== 3Beta_HSD domain-containing protein (SAOUHSC_00309) in Staphylococcus aureus ==

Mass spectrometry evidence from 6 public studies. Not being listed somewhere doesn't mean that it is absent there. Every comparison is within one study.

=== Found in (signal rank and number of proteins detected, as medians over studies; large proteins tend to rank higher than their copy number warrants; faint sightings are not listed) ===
- cultured cells	no. 720 of 1500 (5 studies, 460 to 930)

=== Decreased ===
- A549 cell infection environment vs TSB medium — ciprofloxacin-sensitive Staphylococcus aureus (strain NCTC 8325 background) — 1.5x (n=3)
- monensin-resistant mutant 2 vs susceptible parent strain — Staphylococcus aureus USA300 JE2 strains grown in Mueller-Hinton broth — 3.2x (n=2)
- monensin-resistant mutant 4 vs susceptible parent strain — Staphylococcus aureus USA300 JE2 strains grown in Mueller-Hinton broth — 3.1x (n=2)